## Kat6b – Histone acetyltransferase KAT6B in Mus musculus

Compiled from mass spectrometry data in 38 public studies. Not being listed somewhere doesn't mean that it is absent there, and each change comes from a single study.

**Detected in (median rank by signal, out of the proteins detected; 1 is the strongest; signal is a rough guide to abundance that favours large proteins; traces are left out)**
* J774A.1 cells (Mus musculus with Mycobacterium smegmatis) [no. 200 of 430 (1 study)]
* J774A.1 cells [no. 240 of 430 (1 study)]
* embryonic stem cells [no. 2100 of 5700 (16 studies, middle half 1900 to 2500)]
* pluripotent stem cells [no. 2900 of 7000 (1 study)]
* CGR8 cells [no. 2700 of 6000 (1 study)]
* cortical GFP-negative cells [no. 2500 of 4700 (1 study)]
* thymus [no. 3700 of 8000 (1 study)]
* embryonic fibroblasts [no. 4700 of 9000 (1 study)]
* kidney glomerulus [no. 4900 of 8800 (1 study)]
* T cells [no. 4600 of 7400 (1 study)]
* testis [no. 5700 of 9600 (2 studies, 4600 to 6700)]

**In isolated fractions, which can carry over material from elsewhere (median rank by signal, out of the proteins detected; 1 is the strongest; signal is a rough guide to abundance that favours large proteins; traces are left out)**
* pluripotent stem cells, chromatin [no. 700 of 5600 (1 study)]
* embryonic stem cells, chromatin [no. 790 of 3500 (5 studies, 640 to 1200)]
* early differentiated embryonic stem cells, chromatin [no. 960 of 4200 (1 study)]
* embryonic stem cells, mitotic chromosomes [no. 840 of 3100 (1 study)]

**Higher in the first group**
* 2i + LIF medium vs serum + LIF medium — chromatin purified by SPACE from 46C mouse embryonic stem cells — 1.8× (n=2)
* 2i + LIF medium vs serum + LIF medium — 46C mouse embryonic stem cells — 1.6× (n=2)
* mTOR inhibitor (24 h) vs untreated — mouse E14 embryonic stem cells — 1.6× (n=3)
* mTOR inhibitor (48 h) vs untreated — mouse E14 embryonic stem cells — 1.6× (n=3)
* cold (5 °C) vs thermoneutral (30 °C), 3 weeks — subcutaneous white adipose tissue of male C57BL/6J mice — 1.6× (n=5)

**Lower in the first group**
* activated vs naive — primary B cells from mouse lymph nodes — 2.5× (n=3)
* anti-CD40 (40 h) vs naive — B cells purified from lymph nodes of adult C57BL/6 mice — 1.7× (n=3)
* anti-CD40 + IL-4 (40 h) vs naive — B cells purified from lymph nodes of adult C57BL/6 mice — 2.3× (n=3)
* anti-IgM (40 h) vs naive — B cells purified from lymph nodes of adult C57BL/6 mice — 1.7× (n=3)
* anti-IgM + anti-CD40 (40 h) vs naive — B cells purified from lymph nodes of adult C57BL/6 mice — 1.7× (n=3); this study has 2 more such comparisons
* Compound 27 Elovl1 inhibitor (7 days) vs vehicle — membrane fraction of bone marrow cells from INR leukemic mice co-cultured with bone marrow endothelial cells — quantified only in 7 d vehicle (n=3)
* 24 h of epiblast-like cell induction vs untreated — mouse embryonic stem cells (E14TG2a) differentiated towards epiblast-like cells — 1.8× (n=4)
* 48 h of epiblast-like cell induction vs untreated — mouse embryonic stem cells (E14TG2a) differentiated towards epiblast-like cells — 2.3× (n=4)
* 72 h of epiblast-like cell induction vs untreated — mouse embryonic stem cells (E14TG2a) differentiated towards epiblast-like cells — 2.3× (n=4)
* serum/LIF steady state vs 2iL ground state — mouse E14Tg2a embryonic stem cells — 2.6× (n=3)
* epiblast-like stem cells (72 h) vs 2iL ground state — mouse E14Tg2a embryonic stem cells — 3.2× (n=3)
* 2iL to serum/LIF for 1 day vs 2iL — mouse E14Tg2a embryonic stem cells — 2.1× (n=3)
* 2iL to serum/LIF for 3 days vs 2iL — mouse E14Tg2a embryonic stem cells — 2.4× (n=3)
* 2iL to serum/LIF for 7 days vs 2iL — mouse E14Tg2a embryonic stem cells — 3× (n=3)
* epiblast-like cells (48 h differentiation) vs naive embryonic stem cells, both wild type — epiblast-like cells differentiated for 48 h from mouse J1 embryonic stem cells vs naive mouse J1 embryonic stem cells cultured in 2i/LIF — 2.1× (n=3)
* 72 h vs 0 h — mouse embryonic stem cell-derived gastruloids — quantified only in 0 h (n=3)
* 96 h vs 0 h — mouse embryonic stem cell-derived gastruloids — quantified only in 0 h (n=3)
* 120 h vs 0 h — mouse embryonic stem cell-derived gastruloids — quantified only in 0 h (n=3)
* liver-specific Uox knockout vs control — kidney of mice with hepatocyte-specific Uox deletion and control mice — 2.1× (n=6)

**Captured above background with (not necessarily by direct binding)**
* flow-sorted mitotic chromosomes vs mitotic lysate pellet — mitotic lysate pellet of metaphase-arrested mouse E14Tg2a embryonic stem cells — 5.3× (n=3)

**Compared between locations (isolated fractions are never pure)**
* GFP-positive interneurons vs GFP-negative cells, both sham — Mus musculus — 1.6× higher (n=6)
* nucleus vs whole cell input — mouse neural stem cells — 4.1× higher (n=4)

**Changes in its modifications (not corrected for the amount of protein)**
* S1136 phosphorylation (Q8BRB7): JAK2 V617F vs wild-type JAK2, both untreated — mouse Ba/F3 pro-B cells expressing JAK2 — quantified only in V617F untreated (n=4)
* S1140 phosphorylation (Q8BRB7): 30 min of epiblast-like cell induction vs untreated — mouse embryonic stem cells (E14TG2a) differentiated towards epiblast-like cells — 2.5× lower (n=4)
* S1140 phosphorylation (Q8BRB7): 24 h of epiblast-like cell induction vs untreated — mouse embryonic stem cells (E14TG2a) differentiated towards epiblast-like cells — 3× lower (n=4)
* S1302 phosphorylation (Q8BRB7): 72 h of epiblast-like cell induction vs untreated — mouse embryonic stem cells (E14TG2a) differentiated towards epiblast-like cells — 4.1× lower (n=4)
* S356 phosphorylation (Q8BRB7): 4OHT induction of cRAF-ErT2 (2 h) vs non-induced, both with DMSO — Erk1-knockout, Erk2-null mouse embryonic stem cells expressing analogue-sensitive Erk2 Q103A and inducible cRAF-ErT2 — 1.9× higher (n=3)
* S356 phosphorylation (Q8BRB7): 1-NM-PP1 vs DMSO pretreatment, both with 4OHT induction — Erk1-knockout, Erk2-null mouse embryonic stem cells expressing analogue-sensitive Erk2 Q103A and inducible cRAF-ErT2 — 1.8× lower (n=3)
* S359 phosphorylation (Q8BRB7): etoposide (0.5 µM, 4 h) vs untreated — mouse embryonic stem cells grown in SILAC medium — 1.5× higher (n=2)
* S359 phosphorylation (Q8BRB7): 4OHT induction of cRAF-ErT2 (2 h) vs non-induced, both with DMSO — Erk1-knockout, Erk2-null mouse embryonic stem cells expressing analogue-sensitive Erk2 Q103A and inducible cRAF-ErT2 — 2.2× higher (n=3)
* S359 phosphorylation (Q8BRB7): 1-NM-PP1 vs DMSO pretreatment, both with 4OHT induction — Erk1-knockout, Erk2-null mouse embryonic stem cells expressing analogue-sensitive Erk2 Q103A and inducible cRAF-ErT2 — 2.3× lower (n=3)
* S372 phosphorylation (Q8BRB7): 4OHT induction of cRAF-ErT2 (2 h) vs non-induced, both with DMSO — Erk1-knockout, Erk2-null mouse embryonic stem cells expressing analogue-sensitive Erk2 Q103A and inducible cRAF-ErT2 — 2.5× lower (n=3)
* T358 phosphorylation (Q8BRB7): 30 min of epiblast-like cell induction vs untreated — mouse embryonic stem cells (E14TG2a) differentiated towards epiblast-like cells — quantified only in 30 min (n=4)
* T358 phosphorylation (Q8BRB7): 4OHT induction of cRAF-ErT2 (2 h) vs non-induced, both with DMSO — Erk1-knockout, Erk2-null mouse embryonic stem cells expressing analogue-sensitive Erk2 Q103A and inducible cRAF-ErT2 — 2× higher (n=3)
* T358 phosphorylation (Q8BRB7): 1-NM-PP1 vs DMSO pretreatment, both with 4OHT induction — Erk1-knockout, Erk2-null mouse embryonic stem cells expressing analogue-sensitive Erk2 Q103A and inducible cRAF-ErT2 — 1.6× lower (n=3)